**Pseudomonas putida Iron(III) iron ABC transporter, periplasmic iron-binding protein (fbpA)**

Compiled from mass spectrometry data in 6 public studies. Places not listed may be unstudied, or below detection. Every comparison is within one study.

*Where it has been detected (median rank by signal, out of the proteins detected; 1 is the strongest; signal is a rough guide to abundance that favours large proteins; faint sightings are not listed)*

* cultured cells  no. 720 of 2400 (6 studies, 290 to 1800)

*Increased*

* L-malate added to D-alanine vs D-alanine alone [engineered Pseudomonas putida KT2440 strain grown in M9 minimal medium]: 3.2-fold (n=3)
* p-coumarate added to D-alanine and L-malate vs D-alanine and L-malate alone [engineered Pseudomonas putida KT2440 strain grown in M9 minimal medium]: 1.8-fold (n=3)
* isoprenol vs no isoprenol [Pseudomonas putida KT2440 strain HGL0496 cultured in M9 glucose medium]: 4.9-fold (n=3)
* isoprenol vs no isoprenol [Pseudomonas putida KT2440 strain HGL0500 cultured in M9 glucose medium]: 3.9-fold (n=3)
* isoprenol vs no isoprenol [Pseudomonas putida KT2440 strain HGL0638 cultured in M9 glucose medium]: 3.5-fold (n=3)
* acetate vs glucose as sole carbon source [rhamnolipid-producing Pseudomonas putida JAG1 (KT2440 derivative) cells grown in M9 mineral medium]: 1.6-fold (n=5)

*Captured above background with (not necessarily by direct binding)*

* PQQ2 probe vs native PQQ [Pseudomonas putida KT2440 cells labeled in situ and enriched on streptavidin]: 3.2-fold (n=4)